== Gstk1, Glutathione S-transferase kappa 1, Rattus norvegicus ==

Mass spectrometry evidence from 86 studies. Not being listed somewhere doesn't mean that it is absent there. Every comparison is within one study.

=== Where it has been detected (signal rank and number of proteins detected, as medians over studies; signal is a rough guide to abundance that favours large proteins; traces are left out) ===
- RCS cells; no. 220 of 3400 (1 study)
- primary hepatocytes; no. 210 of 2200 (1 study)
- liver; no. 300 of 3300 (13 studies, middle half 230 to 420)
- kidney tubules; no. 440 of 5900 (1 study)
- left ventricle; no. 470 of 5400 (1 study)
- ependymal cells; no. 220 of 1100 (1 study)
- liver microtissues; no. 210 of 880 (1 study)
- left atrium; no. 570 of 5600 (1 study)
- right ventricle; no. 450 of 3200 (2 studies, 450 to 460)
- right atrium; no. 650 of 5700 (1 study)
- glomerulus; no. 720 of 6200 (1 study)
- heart left ventricle; no. 590 of 3300 (4 studies, 200 to 1200)
- cultured neuronal cells; no. 820 of 6300 (1 study)
- R28 cells; no. 730 of 4200 (1 study)
- Sertoli cells; no. 810 of 4400 (1 study)
- heart ventricle; no. 570 of 2100 (1 study)
- heart; no. 560 of 2100 (14 studies, middle half 410 to 760)
- trigeminal ganglion; no. 970 of 4800 (1 study)
- kidney; no. 950 of 4000 (6 studies, 790 to 1300)
- INS-1E cells; no. 1800 of 10000 (1 study)
- spinal cord; no. 1400 of 5500 (4 studies, 920 to 2500)
- neurointermediate lobe of pituitary; no. 1600 of 7400 (2 studies, 1300 to 1900)
- medial prefrontal cortex; no. 1400 of 4500 (1 study)
- frontal cortex; no. 1600 of 5800 (2 studies, 1100 to 2200)
- PC12 cells; no. 1300 of 3700 (2 studies, 970 to 1700)
- spinal dorsal horn; no. 920 of 1700 (1 study)
- muscle; no. 960 of 1400 (1 study)
- cerebral cortex; no. 1600 of 3900 (1 study)
- INS-1 832/13 cells; no. 1500 of 3200 (1 study)
- thymus; no. 1600 of 3800 (1 study)
- hippocampus; no. 1800 of 4600 (8 studies, middle half 1700 to 2000)
- cochlea; no. 1200 of 2000 (1 study)
- medial amygdala; no. 1900 of 4500 (1 study)
- lung; no. 2500 of 7600 (2 studies, 1800 to 3200)
- atrial cardiomyocytes; no. 1900 of 4400 (1 study)
- lateral septum; no. 1800 of 3800 (1 study)
- prostate; no. 1900 of 3900 (1 study)
- brain; no. 1700 of 2800 (7 studies, 1400 to 2200)
- bone marrow mesenchymal stromal cells; no. 2800 of 7300 (1 study)
- neocortex; no. 1900 of 3300 (1 study)
- ovary; no. 1700 of 2400 (1 study)
- testis; no. 1900 of 2800 (1 study)
- spermatids; no. 2400 of 4200 (1 study)
- cerebellar white matter; no. 2600 of 4900 (1 study)
- cerebellum molecular layer; no. 2700 of 5100 (1 study)
- nucleus accumbens; no. 2900 of 5900 (2 studies, 2100 to 3800)
- cortical neurons; no. 2600 of 4700 (1 study)
- cardiomyocytes; no. 2800 of 4700 (2 studies, 2500 to 3100)
- heart primordium; no. 3500 of 7200 (1 study)
- primitive heart tube; no. 3600 of 7100 (1 study)

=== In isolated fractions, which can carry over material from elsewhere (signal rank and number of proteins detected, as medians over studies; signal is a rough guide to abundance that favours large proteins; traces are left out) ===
- right ventricle, mitochondria; no. 410 of 2500 (1 study)
- INS-1E cells, membranes; no. 890 of 9300 (1 study)
- hippocampus, synaptoneurosomes; no. 860 of 3800 (1 study)
- liver, microsomes; no. 1400 of 5400 (1 study)
- frontal cortex, synaptosomes; no. 1600 of 6700 (1 study)

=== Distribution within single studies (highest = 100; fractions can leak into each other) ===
- left ventricle 100, right ventricle 97, left atrium 60, right atrium 48
- liver 100, kidney 31, heart 30, brain 10, down to spleen 2
- kidney 100, lung 22, skeletal muscle 16, testis 11
- angiotumoroids 100, tumor cell spheroids 41, microvascular fragment spheroids 40
- fractions of INS-1E cells: membranes 100, whole 43, nucleus 9, cytoplasm 1

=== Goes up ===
- angiotumoroids of primary rat breast tumor cells co-cultured with adipose-derived microvascular fragments in low-attachment culture vs spheroids of primary rat breast tumor cells grown in low-attachment culture; angiotumoroid (tumor cells plus microvascular fragments) vs tumor cell spheroid: 2.4x (n=4)
- angiotumoroids of primary rat breast tumor cells co-cultured with adipose-derived microvascular fragments in low-attachment culture vs spheroids of rat adipose-derived microvascular fragments grown in low-attachment culture; angiotumoroid (tumor cells plus microvascular fragments) vs microvascular fragment spheroid: 2.5x (n=4)

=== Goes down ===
- heart tissue of rats; myocardial infarction vs sham operation, 15 days after operation: 1.6x (n=3)

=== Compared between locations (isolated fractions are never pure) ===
- Rattus norvegicus; brain vs liver: 4x lower (n=3)
- Rattus norvegicus INS-1E cells; cytoplasm vs total lysate: 39x lower (n=3)
- Rattus norvegicus INS-1E cells; membrane fraction vs total lysate: 1.9x higher (n=3)
- Rattus norvegicus INS-1E cells; nucleus vs total lysate: 5x lower (n=3)
- Rattus norvegicus; kidney vs lung: 7.6x higher (n=8, technical repeats)
- Rattus norvegicus; kidney vs liver: 2.7x lower (n=3)
- Rattus norvegicus; tubules vs glomeruli, after ex vivo perifusion: 2.2x higher (n=3)
- heart tissue of rats; left atrium vs left ventricle: 1.7x lower (n=3)
- Rattus norvegicus; liver vs brain: 9.5x higher (n=8, technical repeats)
- Rattus norvegicus; lung vs kidney: 4.6x lower (n=4)
- Rattus norvegicus; skeletal muscle vs liver, both fresh frozen: 8.1x lower (n=4)
- heart tissue of rats; right atrium vs right ventricle: 2x lower (n=3)
- Rattus norvegicus; skeletal muscle vs heart: 4.6x lower (n=8, technical repeats)
- Rattus norvegicus; leg muscle vs kidney: 4.3x lower (n=4)
- Rattus norvegicus; testis vs liver, both fresh frozen: 23x lower (n=4)
- Rattus norvegicus; testis vs kidney: 8.1x lower (n=4)
- Rattus norvegicus; testis vs liver: 9x lower (n=3)